Probable galactinol--sucrose galactosyltransferase 6 (RFS6) in Arabidopsis thaliana [Q8RX87]

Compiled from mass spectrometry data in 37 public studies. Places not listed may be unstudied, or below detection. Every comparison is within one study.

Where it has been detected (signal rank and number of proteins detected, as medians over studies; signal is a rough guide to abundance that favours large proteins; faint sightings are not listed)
- whole plant [rank 790 of 4600 (3 studies, 670 to 1400)]
- seedling (Arabidopsis thaliana with Actinacidiphila cocklensis) [rank 580 of 2400 (1 study)]
- seedling (Arabidopsis thaliana with Actinacidiphila bryophytorum) [rank 600 of 2400 (1 study)]
- seedling [rank 1000 of 4000 (17 studies, middle half 940 to 1400)]
- root [rank 1500 of 5700 (6 studies, 670 to 2600)]
- shoot [rank 1800 of 4400 (5 studies, 730 to 2900)]
- rosette [rank 2000 of 4600 (2 studies, 2000 to 2100)]
- leaf epidermis (Arabidopsis thaliana with Fusarium graminearum) [rank 1900 of 3600 (1 study)]
- leaf epidermis [rank 2400 of 3700 (1 study)]

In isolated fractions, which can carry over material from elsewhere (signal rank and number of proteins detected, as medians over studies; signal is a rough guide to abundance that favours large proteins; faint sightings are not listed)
- hypocotyl, cytosol [rank 140 of 2900 (1 study)]

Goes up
- Arabidopsis thaliana suspension cell cultures; phosphate vs phosphate-starved: 3.4x (n=4)
- Arabidopsis thaliana suspension cell cultures; phosphate vs phosphite: 2.8x (n=4)
- roots of Arabidopsis thaliana seedlings; 48 h phosphate resupply vs continued phosphate starvation: 3.1x (n=4)
- seedlings of Arabidopsis thaliana Col-0; clpc1 mutant vs wild type: 3.6x (n=3)
- seedlings of Arabidopsis thaliana Col-0; gun1-101 clpc1 double mutant (20 days) vs wild type (11 days): 3.1x (n=3)
- 3-day-old Arabidopsis thaliana seedlings; bpg2-2 mutant vs wild type: 2.1x (n=3)
- 3-day-old Arabidopsis thaliana seedlings; bpg2 mutant with heterozygous uS10c deletion vs wild type: 2x (n=3)
- axenic Arabidopsis thaliana seedlings grown in vitro for 24 days; chs5 mutant vs Col-0 wild type, both mock-inoculated: 1.5x (n=3)
- whole Arabidopsis thaliana plants; var1-1 mutant vs wild type, under cold stress at 12 °C: 3.8x (n=3)
- shoots of Arabidopsis thaliana seedlings; 48 h phosphate resupply vs continued phosphate starvation: 3.2x (n=4)
- Arabidopsis thaliana Col-0 plants; carbon starvation vs control with carbon: 8.6x (n=4)
- Arabidopsis thaliana plants; carbon starvation vs control with carbon, in atg5 knockout: 10x (n=4)
- Arabidopsis thaliana plants; carbon starvation vs control with carbon, in atg7 knockout: 11x (n=4)
- Arabidopsis thaliana plants; carbon starvation vs control with carbon, in atg8 nine-gene mutant: 10x (n=4)

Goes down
- leaves of 28-day-old Arabidopsis thaliana plants; pNHP2 line vs wild type: 2x (n=3)
- roots of Arabidopsis thaliana Col-0 seedlings; 300 mM mannitol vs control, 6 h: 2.5x (n=4)
- seeds of Arabidopsis thaliana accession Cvi-0 vs seeds of Arabidopsis thaliana accession Col-0; Cvi-0 vs Col-0, imbibed seeds, monosomal fraction: 7.1x (n=3)
- seedlings of Arabidopsis thaliana Col-0; 150 mM NaCl for 2 days vs untreated, in Col-0: 2.8x (n=3)
- rof1 rof2 double mutant Arabidopsis thaliana seedlings vs wild-type Arabidopsis thaliana seedlings; rof1 rof2 double mutant vs wild type, both at 22 °C: 1.9x (n=3)
- 12-day-old Arabidopsis thaliana seedlings; snap33-1 mutant vs wild type: 2.8x (n=3)
- Arabidopsis thaliana Col-0 plants; nitrogen starvation vs control with nitrogen: 18x (n=4)
- Arabidopsis thaliana plants; nitrogen starvation vs control with nitrogen, in atg5 knockout: 24x (n=4)
- Arabidopsis thaliana plants; nitrogen starvation vs control with nitrogen, in atg7 knockout: 27x (n=4)
- Arabidopsis thaliana plants; nitrogen starvation vs control with nitrogen, in atg8 nine-gene mutant: 15x (n=4)

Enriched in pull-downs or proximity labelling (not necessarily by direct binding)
- click-enriched newly synthesized proteins from Arabidopsis thaliana seedlings; AHA-labelled click enrichment vs no-AHA control: 4x (n=4)
- streptavidin pull-downs from Arabidopsis thaliana seedlings expressing RGA-TurboID vs streptavidin pull-downs from Arabidopsis thaliana seedlings expressing GFP-TurboID; RGA-TurboID pull-down vs GFP-TurboID control: 4.4x (n=3)
- shoots of 3-week-old Arabidopsis thaliana seedlings; 5PCP-InsP5 bead pull-down vs control beads: quantified only in InsP7 analog beads (n=2)